**Oryza sativa 60S ribosomal protein L38 (OJ1612_A04.113)**

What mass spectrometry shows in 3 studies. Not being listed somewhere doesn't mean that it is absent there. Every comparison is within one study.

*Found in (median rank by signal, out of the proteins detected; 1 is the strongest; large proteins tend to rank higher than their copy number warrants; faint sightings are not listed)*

seedling [rank 540 of 4200 (1 study)]
seed [rank 1400 of 6000 (1 study)]
leaf [rank 3300 of 7500 (1 study)]

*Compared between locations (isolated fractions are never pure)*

seed vs leaf — Oryza sativa — 7.3× higher (n=3)